Mus musculus Myo9a – Unconventional myosin-IXa [Q8C170]

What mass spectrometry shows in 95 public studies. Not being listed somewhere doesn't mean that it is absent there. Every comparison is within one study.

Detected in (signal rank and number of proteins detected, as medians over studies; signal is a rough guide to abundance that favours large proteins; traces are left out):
- femur [no. 440 of 6200 (1 study)]
- forearm bone [no. 540 of 6400 (1 study)]
- calvaria [no. 480 of 4600 (1 study)]
- pelvis [no. 560 of 6100 (1 study)]
- primary neurons [no. 950 of 9200 (1 study)]
- full-grown oocytes [no. 1000 of 3400 (1 study)]
- podocytes [no. 1600 of 7400 (1 study)]
- spermatocytes [no. 1800 of 7000 (1 study)]
- cortical GFP-negative cells [no. 2000 of 4700 (1 study)]
- thalamus [no. 2800 of 8800 (1 study)]
- spermatogonia [no. 2800 of 7300 (1 study)]
- glomeruli [no. 3200 of 9700 (1 study)]
- round spermatids [no. 2600 of 6100 (2 studies, 1600 to 3600)]
- cortical neurons (Mus musculus with West Nile virus) [no. 2400 of 4800 (1 study)]
- lung tumor [no. 2500 of 5500 (1 study)]
- kidney glomerulus [no. 3300 of 8800 (1 study)]
- splenic red pulp macrophages [no. 2900 of 6400 (1 study)]
- mini-oocytes [no. 2800 of 6000 (1 study)]
- KPK cells [no. 2200 of 3700 (1 study)]
- spinal cord [no. 3000 of 6900 (1 study)]
- brain [no. 3000 of 6100 (9 studies, middle half 2000 to 3500)]
- hippocampus [no. 2800 of 5200 (9 studies, middle half 2400 to 3500)]
- cerebral cortex [no. 3200 of 6600 (5 studies, 1700 to 4500)]
- lung [no. 3700 of 9100 (3 studies, 3700 to 4100)]
- cortical neurons [no. 3000 of 5400 (5 studies, 2200 to 4400)]
- embryonic fibroblasts [no. 3300 of 6600 (4 studies, 1800 to 3900)]
- Hoxb8-derived macrophages [no. 2700 of 4300 (1 study)]
- embryonic stem cells [no. 3200 of 6100 (5 studies, 2700 to 4800)]
- hippocampal neurons [no. 3700 of 7300 (2 studies, 2900 to 4500)]
- fibroblasts [no. 4000 of 7900 (1 study)]
- MutuDC cells [no. 3700 of 6400 (1 study)]
- T cells [no. 4000 of 7400 (1 study)]
- prefrontal cortex [no. 3700 of 6300 (2 studies, 3400 to 4000)]
- spleen [no. 4300 of 8400 (4 studies, 2300 to 4800)]
- bone marrow-derived macrophages [no. 4300 of 8000 (2 studies, 3600 to 5000)]
- lung fibroblasts [no. 4100 of 7100 (1 study)]
- bone marrow inflammatory monocytes [no. 4000 of 6700 (1 study)]
- thoracic aorta [no. 4400 of 7900 (1 study)]
- embryo head [no. 4200 of 7400 (1 study)]
- dorsal root ganglion [no. 4600 of 8800 (2 studies, 4200 to 5100)]
- testis [no. 4400 of 7800 (4 studies, 1000 to 6200)]
- striatum [no. 4400 of 7800 (3 studies, 1000 to 5400)]
- ML-1 cells [no. 4300 of 7000 (1 study)]
- thymus [no. 4600 of 8000 (1 study)]
- paw skin [no. 4500 of 6900 (2 studies, 3900 to 5000)]
- B16-F10 cells [no. 4800 of 7400 (1 study)]
- spinal cord macrophages [no. 5400 of 8400 (1 study)]
- colon [no. 5900 of 9400 (2 studies, 5600 to 6200)]

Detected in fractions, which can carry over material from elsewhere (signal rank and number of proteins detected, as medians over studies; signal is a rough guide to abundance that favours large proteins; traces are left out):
- cerebral cortex, synaptoneurosomes [no. 1700 of 8600 (1 study)]

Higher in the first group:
- blastocyst vs full-grown oocyte, in blastocysts from C57BL/6J female x PWK/PhJ male mice, cultured in vitro from 8-cell embryos vs full-grown oocytes of C57BL/6J female mice: 1.7× (n=2)
- Alpk3 W1538X mutant (control AAV9) vs wild type, in hearts of adult C57BL/6J mice: 29× (n=5)
- ischemia-reperfusion injury vs sham, both on methionine-deprived diet, in kidney of male mice: 1.9× (n=3)
- 4F mini-oocytes (day 21) vs in vivo fully grown oocytes, in oocyte-like cells (mini-oocytes) induced in culture from mouse embryonic stem cells vs fully grown oocytes collected from ovaries of mice: 5.7× (n=3)
- 8F mini-oocytes (day 21) vs in vivo fully grown oocytes, in oocyte-like cells (mini-oocytes) induced in culture from mouse embryonic stem cells vs fully grown oocytes collected from ovaries of mice: 3.3× (n=3)
- zygotene vs leptotene spermatocytes, in sorted male germ cells from mouse testis: 1.9× (n=3)

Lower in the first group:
- DSS colitis day 38 vs healthy, in decellularized extracellular matrix of colon from mice: 3.1× (n=5)
- DSS colitis day 80 vs healthy, in decellularized extracellular matrix of colon from mice: 1.9× (n=5)
- 4 weeks vs 1 week of age, in kidney of C57BL/6J mice: 1.5× (n=10)
- NHWD870 (4 mg/kg, 3 weeks) vs untreated, in testis of six-week-old male C57 mice: 1.4× (n=3)

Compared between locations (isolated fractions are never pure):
- GFP-positive interneurons vs GFP-negative cells, both sham, in Mus musculus: 1.8× lower (n=6)
- kidney vs brain, in Mus musculus: 1.5× lower (n=2)

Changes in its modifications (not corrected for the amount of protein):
- S1231 phosphorylation (Q8C170): pilocarpine-induced status epilepticus vs mock treatment, both 24 h after, diazepam given to both, in hippocampus of adult male C57BL/6N mice: 1.4× lower (n=4)
- S1243 phosphorylation (Q8C170): chronic insulin vs untreated, both insulin-stimulated, in mouse 3T3-L1 adipocytes differentiated in culture: 2.3× lower (n=4)
- S1243 phosphorylation (Q8C170): dexamethasone vs untreated, both insulin-stimulated, in mouse 3T3-L1 adipocytes differentiated in culture: 2.6× lower (n=4)
- S1243 phosphorylation (Q8C170): TNF vs untreated, both insulin-stimulated, in mouse 3T3-L1 adipocytes differentiated in culture: 1.8× lower (n=4)
- S1243 phosphorylation (Q8C170): dexamethasone vs untreated, both unstimulated, in mouse 3T3-L1 adipocytes differentiated in culture: 2.7× lower (n=4)
- S1259 phosphorylation (Q8C170): dexamethasone vs untreated, both insulin-stimulated, in mouse 3T3-L1 adipocytes differentiated in culture: 1.7× lower (n=4)
- S1259 phosphorylation (Q8C170): dexamethasone vs untreated, both unstimulated, in mouse 3T3-L1 adipocytes differentiated in culture: 2.1× lower (n=4)
- S1259 phosphorylation (Q8C170): day 3 vs day 1 after plating, Erk1 R84H, in mouse NIH3T3 cell clones stably expressing human Erk1: 8.6× lower (n=3)
- S1300 phosphorylation (Q8C170): HBSS starvation (1 h) vs fed DMEM, in ULK1-re-expressing cells, in ULK1/ULK2 double knockout mouse embryonic fibroblasts: 1.5× lower (n=5)
- S1347 phosphorylation (Q8C170): HBSS starvation (1 h) vs fed DMEM, in ULK1-re-expressing cells, in ULK1/ULK2 double knockout mouse embryonic fibroblasts: 3.2× lower (n=5)
- S1583 phosphorylation (Q8C170): dexamethasone vs untreated, both unstimulated, in mouse 3T3-L1 adipocytes differentiated in culture: 4.2× lower (n=4)
- S1583 phosphorylation (Q8C170): HBSS starvation (1 h) vs fed DMEM, in ULK1-re-expressing cells, in ULK1/ULK2 double knockout mouse embryonic fibroblasts: 2.7× lower (n=5)
- S1583 phosphorylation (Q8C170): high KCl (56 mM, 5 min) vs low KCl (5.6 mM, 5 min), in cultured hippocampal neurons from mouse embryos (DIV21): 1.5× lower (n=4)
- S1585 phosphorylation (Q8C170): TNF vs untreated, both insulin-stimulated, in mouse 3T3-L1 adipocytes differentiated in culture: 3× lower (n=4)
- S1724 phosphorylation (Q8C170): TrkC D240A;D242A knock-in vs wild type, in cortex of 4-6 week-old mice: 1.3× higher (n=4)
- S1736 phosphorylation (Q8C170): dexamethasone vs untreated, both insulin-stimulated, in mouse 3T3-L1 adipocytes differentiated in culture: 2.1× lower (n=4)
- S1736 phosphorylation (Q8C170): dexamethasone vs untreated, both unstimulated, in mouse 3T3-L1 adipocytes differentiated in culture: 2.3× lower (n=4)
- S1736 phosphorylation (Q8C170): TNF vs untreated, both unstimulated, in mouse 3T3-L1 adipocytes differentiated in culture: 1.7× lower (n=4)
- S1736 phosphorylation (Q8C170): 4OHT induction of cRAF-ErT2 (2 h) vs non-induced, both with DMSO, in Erk1-knockout, Erk2-null mouse embryonic stem cells expressing analogue-sensitive Erk2 Q103A and inducible cRAF-ErT2: 1.3× lower (n=3)
- S1950 phosphorylation (Q8C170): HBSS starvation (1 h) vs fed DMEM, in ULK1-re-expressing cells, in ULK1/ULK2 double knockout mouse embryonic fibroblasts: 1.6× lower (n=5)
- S2293 phosphorylation (Q8C170): insulin stimulation vs no insulin, both untreated, in 3T3-L1 adipocytes differentiated in culture from fibroblasts: 2.3× higher (n=4)
- S2296 phosphorylation (Q8C170): insulin (100 nM, 10 min) vs no insulin, in control cells, in mouse 3T3-L1 adipocytes differentiated in culture: 5.2× higher (n=6)
- S2296 phosphorylation (Q8C170): insulin (100 nM, 10 min) vs no insulin, in MPQ-treated cells, in mouse 3T3-L1 adipocytes differentiated in culture: 3.7× higher (n=4)
- S2296 phosphorylation (Q8C170): chronic insulin vs untreated, both insulin-stimulated, in mouse 3T3-L1 adipocytes differentiated in culture: 3.7× lower (n=4)
- S2296 phosphorylation (Q8C170): dexamethasone vs untreated, both insulin-stimulated, in mouse 3T3-L1 adipocytes differentiated in culture: 2.8× lower (n=4)
- S2458 phosphorylation (Q8C170): TNF vs untreated, both unstimulated, in mouse 3T3-L1 adipocytes differentiated in culture: 2.7× lower (n=4)